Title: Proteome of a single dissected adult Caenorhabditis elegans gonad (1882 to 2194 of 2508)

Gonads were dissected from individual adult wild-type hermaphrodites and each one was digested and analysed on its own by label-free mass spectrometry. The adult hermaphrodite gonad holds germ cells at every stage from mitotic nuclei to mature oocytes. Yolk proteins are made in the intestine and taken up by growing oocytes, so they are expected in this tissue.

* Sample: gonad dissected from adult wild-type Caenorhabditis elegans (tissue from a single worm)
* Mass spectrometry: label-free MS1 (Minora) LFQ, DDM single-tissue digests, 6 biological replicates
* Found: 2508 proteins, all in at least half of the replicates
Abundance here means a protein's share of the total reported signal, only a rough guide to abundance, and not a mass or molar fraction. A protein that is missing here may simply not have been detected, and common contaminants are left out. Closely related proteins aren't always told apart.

imb-2 (Importin N-terminal domain-containing protein) [A0A131MBF9]: 12 ppm; tac-1 (Transforming acid coiled-coil-containing protein 1) [G5ECG0]: 12 ppm; CELE_Y47G6A.21 (DeHydrogenases, Short chain) [Q9BL81]: 12 ppm; sahd-1 (Deoxynucleoside triphosphate triphosphohydrolase sahd-1) [Q09374]: 12 ppm; bud-13 (BUD13 homolog) [P30640]: 12 ppm; ule-5 (Uterine Lumin Expressed/locailized) [Q9XWT3]: 11 ppm; hrg-10 (Heme Responsive protein) [Q9U1Q8]: 11 ppm; mtx-2 (Metaxin-2 homolog) [P34599]: 11 ppm; rad-51 (DNA repair protein RAD51 homolog) [Q95Q25]: 11 ppm; clpf-1 (Protein clpf-1) [P52874]: 11 ppm; nsun-5 (26S rRNA (cytosine-C(5))-methyltransferase nsun-5) [Q9NAA7]: 11 ppm; CELE_T23H2.3 (Transcription termination factor 2) [P91494]: 11 ppm; C02F5.3 (Uncharacterized GTP-binding protein C02F5.3) [P34280]: 11 ppm.
Y71F9B.2 (Phosphatidate cytidylyltransferase, mitochondrial) [Q9N4G7]: 11 ppm; dnc-1 (Dynactin subunit 1) [E2JKZ0]: 11 ppm; nft-1 (Nitrilase and fragile histidine triad fusion protein NitFhit) [O76463]: 11 ppm; B0495.7 (Putative endoplasmic reticulum metallopeptidase 1-A) [Q09216]: 11 ppm; CELE_H03A11.2 (NLPC_P60 domain-containing protein) [G5EFE3]: 11 ppm; CELE_Y32F6A.5 (Retinoid-inducible serine carboxypeptidase) [G5EDP0]: 11 ppm; bas-1 (Biogenic Amine Synthesis related) [O45137]: 11 ppm; CELE_W05F2.6 (RRM domain-containing protein) [Q9TYT7]: 11 ppm; ubl-5 (Ubiquitin-like protein 5) [P91302]: 11 ppm; gss-1 (Glutathione synthetase) [Q21549]: 11 ppm; phf-5 (PHD finger-like domain-containing protein 5A) [G5EBY6]: 11 ppm; CELE_F26E4.4 (DNA-directed RNA polymerase III subunit RPC4) [P90847]: 11 ppm; ddx-46 (ATP-dependent RNA helicase) [Q965K2]: 11 ppm.
CELE_Y43F8C.7 (ER membrane protein complex subunit 10) [Q9XWP1]: 11 ppm; CELE_W06E11.1 (RNB domain-containing protein) [Q23206]: 11 ppm; symk-1 (SYMpleKin cleavage and polyadenylation factor) [O16929]: 11 ppm; F52C9.3 (Uncharacterized protein F52C9.3) [Q10123]: 11 ppm; dnj-20 (DnaJ homolog dnj-20) [Q8MPX3]: 11 ppm; syx-4 (Putative syntaxin-4) [P91409]: 11 ppm; CELE_F18A1.7 (CPG4 domain-containing protein) [Q19536]: 11 ppm; CELE_F01G4.4 (CNH domain-containing protein) [I2HAE5]: 11 ppm; cyn-10 (Peptidyl-prolyl cis-trans isomerase 10) [P52017]: 11 ppm; sdz-27 (SKN-1 Dependent Zygotic transcript) [Q93932]: 11 ppm; adr-2 (Double-stranded RNA-specific adenosine deaminase adr-2) [Q22618]: 11 ppm; csn-1 (COP9 signalosome complex subunit 1) [Q9GS00]: 11 ppm; thoc-5 (THO Complex (Transcription factor/nuclear export) subunit) [C2BR94]: 11 ppm.
let-355 (RNA helicase) [O01598]: 10 ppm; bub-1 (Mitotic checkpoint serine/threonine-protein kinase bub-1) [Q21776]: 10 ppm; lbp-7 (Fatty acid-binding protein homolog 7) [O02323]: 10 ppm; cash-1 (Striatin domain-containing protein) [A0A486WY88]: 10 ppm; skih-2 (SKI (Yeast SuperKIller) Helicase homolog) [Q19103]: 10 ppm; K11H12.1 (Putative bolA-like protein K11H12.1) [P91375]: 10 ppm; adbp-1 (Adr-2-binding protein 1) [G5EDW1]: 10 ppm; snx-6 (PX domain-containing protein) [D9PTP5]: 10 ppm; ints-3 (SOSS complex subunit A homolog) [W6RQY9]: 10 ppm; glrx-22 (Glutaredoxin domain-containing protein) [Q3Y400]: 10 ppm; tin-10 (Mitochondrial import inner membrane translocase subunit Tim10) [Q9Y0V6]: 10 ppm; ges-1 (Gut esterase 1) [Q04457]: 10 ppm; CELE_R186.8 (39S ribosomal protein L33, mitochondrial) [Q7YTL0]: 10 ppm.
CELE_F35E12.10 (CUB_2 domain-containing protein) [O02362]: 10 ppm; rsr-1 (PWI domain-containing protein) [O62185]: 10 ppm; cls-2 (Protein CLASP-2) [P32744]: 10 ppm; CELE_Y69A2AR.28 (PEST proteolytic signal-containing nuclear protein) [Q95XH0]: 10 ppm; ndx-4 (Bis(5'-nucleosyl)-tetraphosphatase [asymmetrical]) [Q9U2M7]: 10 ppm; oma-2 (CCCH-type zinc finger protein oma-2) [Q23359]: 10 ppm; ubxn-2 (UBX domain-containing protein 2) [Q9N2W5]: 10 ppm; egl-4 (cGMP-dependent protein kinase egl-4) [O76360]: 10 ppm; fbxa-72 (FTH domain-containing protein) [A0A0K3ARZ7]: 10 ppm; usp-39 (Ubiquitin Specific Protease) [O44787]: 10 ppm; CELE_T02E1.2 (Fungal_trans domain-containing protein) [O02293]: 10 ppm; CELE_F25G6.9 (Signal recognition particle 14 kDa protein) [O16928]: 10 ppm; csn-5 (COP9 signalosome complex subunit 5) [P91001]: 10 ppm.
C23H5.8 (Reelin domain-containing protein) [H2KYX9]: 10 ppm; ttr-35 (TransThyretin-Related family domain) [Q19694]: 10 ppm; gln-6 (glutamine synthetase) [O02225]: 9.9 ppm; C14B9.2 (Probable protein disulfide-isomerase A4) [P34329]: 9.9 ppm; tag-322 (Uncharacterized protein) [Q18407]: 9.9 ppm; CELE_F39H2.3 (GCV_T domain-containing protein) [G5EE11]: 9.8 ppm; mce-1 (Mitochondrial methylmalonyl-CoA epimerase) [G5EEG4]: 9.8 ppm; alh-10 (Aldedh domain-containing protein) [Q18822]: 9.8 ppm; mrpl-21 (Mitochondrial Ribosomal Protein, Large) [Q6A575]: 9.7 ppm; C01G10.9 (Methylthioribose-1-phosphate isomerase) [Q93169]: 9.7 ppm; rbmx-2 (RRM domain-containing protein) [Q18318]: 9.6 ppm; fat-6 (Delta(9)-fatty-acid desaturase fat-6) [G5EGN2]: 9.6 ppm; mip-1 (Meg-3 Interacting Protein) [Q18509]: 9.6 ppm.
ZK1073.1 (Uncharacterized protein ZK1073.1) [O02485]: 9.6 ppm; CELE_W04G3.5 (Pribosyltran_N domain-containing protein) [Q23166]: 9.6 ppm; spd-5 (Spindle-defective protein 5) [P91349]: 9.6 ppm; cyn-4 (Peptidyl-prolyl cis-trans isomerase 4) [P52012]: 9.6 ppm; rpc-11 (DNA-directed RNA polymerase subunit) [Q9N4B7]: 9.5 ppm; smn-1 (Survival motor neuron protein) [G5EC16]: 9.5 ppm; erl-1 (Erlin) [A3QMC6]: 9.4 ppm; C09G9.1 (Rhomboid domain-containing protein) [Q17871]: 9.4 ppm; CELE_Y47G6A.9 (DNA-directed RNA polymerase III subunit) [Q9N3T3]: 9.4 ppm; clec-50 (C-type LECtin) [Q9XUL7]: 9.4 ppm; ntl-2 (NOT2_3_5 domain-containing protein) [Q10923]: 9.3 ppm; CELE_F40G9.17 (Ankyrin_rpt-contain_dom domain-containing protein) [C0Z1Y9]: 9.3 ppm; C18B2.4 (GRAM domain-containing protein) [Q18075]: 9.3 ppm.
vrk-1 (Serine/threonine-protein kinase VRK1) [Q19848]: 9.3 ppm; pgl-2 (P granule abnormality protein 2) [P34266]: 9.3 ppm; CELE_F52B5.2 (Protein kinase domain-containing protein) [Q20643]: 9.3 ppm; smc-5 (Structural maintenance of chromosomes protein 5) [Q18237]: 9.3 ppm; wbp-11 (WW domain-binding protein wbp-11) [Q09556]: 9.3 ppm; skr-3 (Skp1-related protein) [G5EE67]: 9.2 ppm; gldr-2 (PAP-associated domain-containing protein) [G5EFR3]: 9.2 ppm; gyg-1 (Glycogenin-1) [H2KYQ5]: 9.2 ppm; rha-1 (ATP-dependent RNA helicase A) [Q22307]: 9.1 ppm; unc-11 (Phosphatidylinositol-binding clathrin assembly protein unc-11) [Q9XZI6]: 9.1 ppm; CELE_Y116A8C.30 (NADH dehydrogenase [ubiquinone] 1 alpha subcomplex subunit 12) [E8MDW0]: 9.1 ppm; elo-2 (Long chain fatty acid elongase 2) [Q9XVQ9]: 9.1 ppm; ddl-3 (Daf-16-Dependent Longevity (WT but not daf-16 lifespan increased)) [Q9XW00]: 9.1 ppm.
CELE_T04G9.7 (DUF148 domain-containing protein) [Q9TXQ6]: 9.1 ppm; ubc-7 (Probable ubiquitin-conjugating enzyme E2 7) [P34477]: 9.1 ppm; CELE_ZK1248.11 (E3 SUMO-protein ligase NSE2) [Q23420]: 9 ppm; scc-2 (Nipped-B-like protein scc-2) [Q95XZ5]: 9 ppm; ttb-1 (Transcription initiation factor IIB) [O16991]: 8.9 ppm; mspn-1 (Mitochondrial sorting homolog) [P54815]: 8.9 ppm; CELE_Y48G1C.8 (OTU domain-containing protein) [V6CL71]: 8.9 ppm; C25H3.7 (GST_C_6 domain-containing protein) [Q8MQC1]: 8.9 ppm; eif-2bepsilon (eIF-2B GDP-GTP exchange factor subunit epsilon) [Q18994]: 8.8 ppm; acs-11 (Fatty Acid CoA Synthetase family) [Q20264]: 8.8 ppm; lys-7 (Lysozyme-like protein 7) [O16202]: 8.7 ppm; ttr-24 (TransThyretin-Related family domain) [Q9XXR4]: 8.7 ppm; metl-1 (tRNA (guanine-N(7)-)-methyltransferase) [Q23126]: 8.7 ppm.
hum-2 (Dilute domain-containing protein) [G8JY81]: 8.7 ppm; wdr-5.1 (WD repeat-containing protein wdr-5.1) [Q17963]: 8.7 ppm; dohh-1 (Deoxyhypusine hydroxylase) [Q17949]: 8.7 ppm; CELE_T03F1.11 (EF-hand domain-containing protein) [P91423]: 8.6 ppm; tpan-1 (Tiny PAN-neuronal) [Q9XXE2]: 8.6 ppm; C56A3.5 (Leucine-rich repeat-containing protein) [Q18877]: 8.6 ppm; CELE_F54E12.2 (Transcription termination factor 2) [G5EEW5]: 8.5 ppm; ufc-1 (Ubiquitin-fold modifier-conjugating enzyme 1) [Q03598]: 8.5 ppm; fce-1 (CAAX prenyl protease 1 homolog) [Q9XVE5]: 8.5 ppm; asps-1 (TUG-UBL1 domain-containing protein) [Q17425]: 8.5 ppm; CELE_R12E2.13 (MIR domain-containing protein) [O61793]: 8.4 ppm; CELE_R07E5.7 (Uncharacterized protein) [Q21821]: 8.4 ppm; folt-2 (Folate-like transporter 2) [O45166]: 8.4 ppm.
CELE_Y48G10A.3 (Protein NDRG3) [Q9U283]: 8.3 ppm; CELE_ZK1098.11 (Protein NATD1) [G5EE42]: 8.3 ppm; F10C2.4 (DNA polymerase delta catalytic subunit) [P90829]: 8.3 ppm; CELE_Y54G11A.1 (PKD_channel domain-containing protein) [Q9XVZ7]: 8.3 ppm; inx-9 (Innexin) [Q23594]: 8.3 ppm; snb-1 (Synaptobrevin-1) [O02495]: 8.2 ppm; trm-2a (tRNA (uracil(54)-C(5))-methyltransferase) [Q9N5L0]: 8.1 ppm; CELE_H20J04.4 (RNA helicase) [Q2WF63]: 8.1 ppm; C24G6.8 (Probable peptidyl-tRNA hydrolase 2) [O76387]: 8.1 ppm; ZK1098.4 (Translation initiation factor eIF2B subunit alpha) [P34604]: 8.1 ppm; vha-20 (Vacuolar H ATPase) [Q9XTY9]: 8.1 ppm; rfc-3 (RFC (DNA replication factor) family) [Q18547]: 8 ppm; pus-1 (PseudoU_synth_1 domain-containing protein) [Q9XXN0]: 8 ppm.
ify-1 (Securin-like protein) [Q18235]: 8 ppm; crn-2 (Cell death-related nuclease 2) [G5EG18]: 8 ppm; CELE_T12G3.4 (Adipocyte plasma membrane-associated protein) [Q22437]: 8 ppm; CELE_T01E8.8 (BPTI/Kunitz inhibitor domain-containing protein) [Q7YWV0]: 8 ppm; apb-3 (AP-3 complex subunit beta) [O45718]: 7.9 ppm; CELE_M106.7 (DNA-directed RNA polymerase III subunit RPC9) [Q0G841]: 7.9 ppm; coa-3 (Cytochrome c oxidase assembly factor 3) [Q20033]: 7.9 ppm; cup-2 (Derlin-1) [Q93561]: 7.8 ppm; miga-1 (MItoGuArdin homolog) [Q21096]: 7.8 ppm; rbm-12 (RNA Binding Motif protein homolog) [Q9U304]: 7.8 ppm; CELE_F10A3.17 (FTH domain-containing protein) [A7LPJ5]: 7.8 ppm; eif-2bbeta (Eukaryotic Initiation Factor) [Q9XWD5]: 7.8 ppm; CELE_M57.2 (Geranylgeranyl transferase type-2 subunit alpha) [Q9TYY0]: 7.8 ppm.
gst-20 (Glutathione S-Transferase) [G5EC71]: 7.8 ppm; rsp-7 (Probable splicing factor, arginine/serine-rich 7) [O01159]: 7.8 ppm; CELE_R148.3 (DUF4476 domain-containing protein) [Q8ITY8]: 7.7 ppm; exos-4.1 (Putative exosome complex component RRP41) [Q17533]: 7.7 ppm; C30H6.9 (Altered inheritance of mitochondria protein 36, mitochondrial) [Q9XVR5]: 7.7 ppm; zig-7 (Zwei Ig domain protein zig-7) [O44730]: 7.7 ppm; sna-3 (NADAR domain-containing protein) [Q9GYR5]: 7.6 ppm; ddi-1 (Protein DDI1 homolog 1) [Q17569]: 7.6 ppm; CELE_Y111B2A.3 (Helicase sen1) [Q9NEM5]: 7.6 ppm; R05G6.4 (Nitric oxide synthase-interacting protein homolog) [Q21755]: 7.5 ppm; dpl-1 (Transcription factor dpl-1) [Q22703]: 7.5 ppm; tin-9.2 (Mitochondrial import inner membrane translocase subunit Tim10B) [Q9Y0V2]: 7.5 ppm; uba-5 (Ubiquitin-like modifier-activating enzyme 5) [P91430]: 7.5 ppm.
CELE_Y66D12A.8 (STING ER exit protein) [Q95Q06]: 7.4 ppm; elpc-2 (Elongator complex protein 2) [Q9NEW7]: 7.4 ppm; C18D11.3 (Fcf2 domain-containing protein) [Q9XTZ3]: 7.4 ppm; sup-36 (SUPpressor) [Q94207]: 7.4 ppm; csn-2 (COP9 signalosome complex subunit 2) [O01422]: 7.4 ppm; CELE_ZK858.7 (tRNA (adenine(58)-N(1))-methyltransferase non-catalytic subunit TRM6) [Q94416]: 7.4 ppm; ptps-1 (Putative 6-pyruvoyl tetrahydrobiopterin synthase) [O02058]: 7.3 ppm; tag-335 (Mannose-1-phosphate guanylyltransferase catalytic subunit beta) [A3QMC8]: 7.3 ppm; odr-4 (Odorant response abnormal protein 4) [Q8I7F8]: 7.3 ppm; CELE_Y77E11A.7 (Dynein heavy chain 1, axonemal) [U4PEX3]: 7.3 ppm; CELE_M04B2.4 (DAO domain-containing protein) [Q21504]: 7.2 ppm; rsp-5 (Probable splicing factor, arginine/serine-rich 5) [Q10021]: 7.2 ppm; CELE_F20D1.3 (Protein Skeletor) [Q93535]: 7.2 ppm.
mboa-6 (Lysophospholipid acyltransferase 5) [O01925]: 7.1 ppm; pcf-11 (Polyadenylation and cleavage factor homolog 11) [Q09345]: 7.1 ppm; CELE_F02E8.4 (Non-specific serine/threonine protein kinase) [Q19122]: 7.1 ppm; cee-1 (Conserved Edge Expressed protein) [Q19824]: 7.1 ppm; rme-8 (Endocytosis protein RME-8) [G5ED36]: 7.1 ppm; cul-4 (Cullin-4) [Q17392]: 7 ppm; ZK1236.5 (Uncharacterized protein ZK1236.5) [P34621]: 7 ppm; CELE_F32D8.5 (Transmembrane protein 70 homolog, mitochondrial) [Q9U3H0]: 7 ppm; cdap-2 (CD2AP homolog) [Q6A573]: 7 ppm; eif-2bdelta (Eukaryotic Initiation Factor) [G5EFF9]: 6.9 ppm; CELE_Y57G11B.5 (DUF19 domain-containing protein) [O18224]: 6.9 ppm; clpp-1 (ATP-dependent Clp protease proteolytic subunit 1, mitochondrial) [Q27539]: 6.9 ppm; phm-2 (Pharyngeal muscle protein 2) [O62203]: 6.9 ppm.
mek-2 (Dual specificity mitogen-activated protein kinase kinase mek-2) [Q10664]: 6.9 ppm; lec-12 (Galectin) [Q5ZR27]: 6.8 ppm; rnp-2 (RNP (RRM RNA binding domain) containing) [Q21322]: 6.8 ppm; CELE_T19B4.5 (Uncharacterized protein) [P91453]: 6.8 ppm; cwc-15 (Spliceosome-associated protein CWC15 homolog) [O45766]: 6.7 ppm; nemp-1 (Nuclear envelope integral membrane protein) [Q19293]: 6.7 ppm; csn-6 (COP9 signalosome complex subunit 6) [Q95PZ0]: 6.7 ppm; decr-1.1 (Uncharacterized oxidoreductase F53C11.3) [Q93761]: 6.6 ppm; gst-38 (Glutathione S-Transferase) [O45451]: 6.6 ppm; mog-1 (Probable pre-mRNA-splicing factor ATP-dependent RNA helicase mog-1) [P34498]: 6.5 ppm; CELE_F39B2.3 (PKS_ER domain-containing protein) [O45496]: 6.5 ppm; thoc-2 (THO complex subunit 2) [Q18033]: 6.5 ppm; ger-1 (GDP-L-fucose synthase) [G5EER4]: 6.4 ppm.
gck-1 (Germinal center kinase 1) [H2L099]: 6.4 ppm; mop-25.2 (MO25-like protein 2) [O18211]: 6.4 ppm; CELE_F55A11.1 (EF-hand domain-containing protein) [Q20796]: 6.4 ppm; luc-7L (LUC7-related splicing factor homolog) [Q09217]: 6.4 ppm; fahd-1 (Oxaloacetate tautomerase fahd-1, mitochondrial) [P34673]: 6.4 ppm; evl-14 (Cnd1 domain-containing protein) [G5EC05]: 6.3 ppm; mrpl-55 (Mitochondrial Ribosomal Protein, Large) [Q9TYJ8]: 6.3 ppm; scpl-1 (CTD small phosphatase-like protein 1) [Q8T3G2]: 6.3 ppm; agxt-1 (Alanine--glyoxylate aminotransferase) [Q94055]: 6.2 ppm; clp-1 (Calpain clp-1) [P34308]: 6.2 ppm; CELE_E01A2.1 (GCS light chain) [A9CZN9]: 6.2 ppm; C07A12.7 (GAT domain-containing protein) [Q95QX5]: 6.1 ppm; C01G10.7 (HpcH_HpaI domain-containing protein) [Q93167]: 6.1 ppm.
maph-1.3 (Microtubule-Associated Protein Homolog) [Q18494]: 6.1 ppm; rnr-2 (Ribonucleoside-diphosphate reductase small chain) [P42170]: 6.1 ppm; C10C5.3 (N-acyl-aliphatic-L-amino acid amidohydrolase) [Q17898]: 6.1 ppm; CELE_Y110A7A.15 (Similarity) [H2KZ41]: 6 ppm; nkat-3 (Aminotran_1_2 domain-containing protein) [Q8MP09]: 6 ppm; pph-4.1 (Serine/threonine-protein phosphatase 4 catalytic subunit 1) [Q9XW79]: 6 ppm; pps-1 (Bifunctional 3'-phosphoadenosine 5'-phosphosulfate synthase pps-1) [A0A061AE05]: 6 ppm; ben-1 (Tubulin beta chain) [Q18817]: 6 ppm; gtf-2H4 (General transcription factor IIH subunit 4) [K8F7X5]: 5.9 ppm; sly-1 (SLY1 homolog) [Q20364]: 5.9 ppm; spt-4 (Transcription elongation factor SPT4) [Q9TZ93]: 5.9 ppm; cmtr-1 (Cap-specific mRNA (nucleoside-2'-O-)-methyltransferase 1) [Q9NAA5]: 5.9 ppm; F54C8.7 (Uncharacterized protein F54C8.7) [P34445]: 5.9 ppm.
CELE_Y69E1A.5 (Phosphatidylethanolamine-binding protein) [Q9XW37]: 5.9 ppm; F09E5.8 (Pyridoxal phosphate homeostasis protein) [P52057]: 5.9 ppm; strl-1 (Steroidogenic acute regulatory-like protein 1) [O17883]: 5.9 ppm; tdo-2 (Tryptophan 2,3-dioxygenase) [Q09474]: 5.9 ppm; ttr-36 (TransThyretin-Related family domain) [Q45EK1]: 5.9 ppm; spp-10 (SaPosin-like Protein family) [Q18276]: 5.8 ppm; jmjd-1.2 (Lysine-specific demethylase 7 homolog) [Q9GYI0]: 5.8 ppm; gna-2 (Glucosamine 6-phosphate N-acetyltransferase) [G5EC27]: 5.8 ppm; prp-38 (Pre-mRNA-splicing factor 38) [Q18942]: 5.8 ppm; exos-8 (Ribosomal RNA-processing protein 43) [Q95QG7]: 5.8 ppm; CELE_Y87G2A.13 (Lysosomal cobalamin transporter) [Q9U1P9]: 5.7 ppm; slc-25a18.1 (SLC (SoLute Carrier) homolog) [Q93540]: 5.7 ppm; catp-8 (Probable manganese-transporting ATPase catp-8) [P90747]: 5.6 ppm.
dph-5 (diphthine methyl ester synthase) [Q17514]: 5.6 ppm; CELE_K05C4.7 (Armadillo repeat-containing protein 1) [Q9XUU5]: 5.6 ppm; bmk-1 (Kinesin-like protein) [G5ECF4]: 5.6 ppm; B0495.9 (Uncharacterized protein B0495.9) [Q09218]: 5.5 ppm; slc-25a18.2 (SLC (SoLute Carrier) homolog) [Q20847]: 5.5 ppm; CELE_F53H1.4 (PHD-type domain-containing protein) [O45075]: 5.5 ppm; F33H2.3 (Acidic leucine-rich nuclear phosphoprotein 32-related protein 1) [O62220]: 5.5 ppm; trpp-3 (Trafficking protein particle complex subunit 3 homolog) [P34605]: 5.5 ppm; unc-44 (AO66 ankyrin) [Q17490]: 5.4 ppm; cyb-1 (G2/mitotic-specific cyclin-B1) [Q10653]: 5.4 ppm; mrpl-48 (Ribosomal_S10 domain-containing protein) [O44159]: 5.4 ppm; ensa-1 (ENdoSulfine Alpha) [Q9XU56]: 5.4 ppm; dnj-16 (J domain-containing protein) [C1P627]: 5.4 ppm.
ubc-12 (NEDD8-conjugating enzyme ubc-12) [Q9XVK5]: 5.4 ppm; gop-2 (GPN-loop GTPase 1) [P46577]: 5.4 ppm; C26B2.7 (Cytochrome c oxidase assembly protein COX20, mitochondrial) [Q18196]: 5.4 ppm; K02F3.2 (Probable calcium-binding mitochondrial carrier K02F3.2) [Q21153]: 5.3 ppm; cdc-48.3 (ATPase family protein 2 homolog) [Q21222]: 5.3 ppm; hpo-8 (Very-long-chain (3R)-3-hydroxyacyl-CoA dehydratase hpo-8) [O17040]: 5.3 ppm; ugt-1 (glucuronosyltransferase) [Q17403]: 5.3 ppm; alh-7 (Aldedh domain-containing protein) [O02266]: 5.3 ppm; cpsf-1 (Probable cleavage and polyadenylation specificity factor subunit 1) [Q9N4C2]: 5.3 ppm; mff-2 (Mitochondrial fission factor) [P91344]: 5.3 ppm; nid-1 (NIDogen (Basement membrane protein)) [Q93791]: 5.3 ppm; coq-8 (Atypical kinase coq-8, mitochondrial) [Q18486]: 5.3 ppm; dyn-1 (Dynamin) [P39055]: 5.3 ppm.
CELE_F55B11.2 (DUF19 domain-containing protein) [O17891]: 5.3 ppm; tax-6 (Serine/threonine-protein phosphatase 2B catalytic subunit) [Q0G819]: 5.2 ppm; K05C4.2 (Protein jagunal homolog) [Q9XUU9]: 5.2 ppm; fmo-4 (Flavin-containing monooxygenase) [G5EDG8]: 5.2 ppm; mep-1 (MOG interacting and ectopic P-granules protein 1) [Q21502]: 5.2 ppm; CELE_Y79H2A.3 (C2H2-type domain-containing protein) [Q9U1R8]: 5.2 ppm; mrpl-46 (Nudix hydrolase domain-containing protein) [C0VXV6]: 5.1 ppm; CELE_Y10G11A.1 (5'-nucleotidase) [Q95ZJ9]: 5.1 ppm; rad-50 (DNA repair protein rad-50) [O44199]: 5.1 ppm; dbr-1 (Lariat debranching enzyme) [Q966M6]: 5.1 ppm; D2005.3 (Uncharacterized protein D2005.3) [Q93408]: 5.1 ppm; C33F10.14 (Semialdhyde_dh domain-containing protein) [Q5DX36]: 5 ppm; CELE_F27C1.2 (Copper transport protein) [Q6BEW1]: 5 ppm.
CELE_F10E7.6 (Uncharacterized protein) [Q19303]: 5 ppm; msh-2 (DNA_MISMATCH_REPAIR_2 domain-containing protein) [Q9TXR4]: 5 ppm; ncbp-2 (Nuclear cap-binding protein subunit 2) [Q93594]: 5 ppm; nlp-40 (Neuropeptide-like peptides nlp-40) [Q9N4D8]: 5 ppm; F13B12.1 (IWS1-like protein) [Q19375]: 5 ppm; CELE_Y14H12B.1 (C2H2-type domain-containing protein) [H2L064]: 4.9 ppm; mans-1 (alpha-1,2-Mannosidase) [P90787]: 4.9 ppm; selt-1.1 (Thioredoxin reductase-like selenoprotein T homolog selt-1.1) [Q9U3N5]: 4.9 ppm; ttc-1 (TPR_REGION domain-containing protein) [O44951]: 4.9 ppm; fut-3 (Alpha-(1,3)-fucosyltransferase fut-3) [G5EFP5]: 4.9 ppm; grd-5 (Ground-like domain-containing protein) [O16462]: 4.9 ppm; CELE_Y53H1B.2 (Slit-like 3 protein) [G5EDV7]: 4.9 ppm; snu-23 (Putative zinc finger matrin-type protein snu-23) [P34670]: 4.8 ppm.
lpd-8 (NFU1 iron-sulfur cluster scaffold homolog, mitochondrial) [Q21915]: 4.8 ppm; CELE_F01F1.2 (COX assembly mitochondrial protein) [Q19093]: 4.8 ppm; M142.8 (Protein-lysine N-methyltransferase M142.8) [Q5WRN3]: 4.8 ppm; F29A7.6 (Protein F29A7.6) [O16207]: 4.8 ppm; cbs-1 (Cystathionine beta-synthase cbs-1) [G5EFH8]: 4.8 ppm; CELE_ZK418.5 (BOS complex subunit TMEM147) [Q23483]: 4.8 ppm; nprt-1 (Nicotinate phosphoribosyltransferase) [Q95XX1]: 4.8 ppm; CELE_Y73F8A.27 (2Fe-2S ferredoxin-type domain-containing protein) [Q9NA32]: 4.8 ppm; CELE_ZK856.16 (Ovule protein) [A8WHN5]: 4.8 ppm; aps-1 (AP complex subunit sigma) [O16369]: 4.8 ppm; vps-20 (Related to yeast Vacuolar Protein Sorting factor) [Q9BL60]: 4.8 ppm; CELE_T26E3.4 (RWD domain-containing protein) [O18131]: 4.8 ppm; psmd-9 (Probable 26S proteasome non-ATPase regulatory subunit 9) [Q10920]: 4.8 ppm.
ekl-1 (Tudor domain-containing protein) [Q19731]: 4.7 ppm.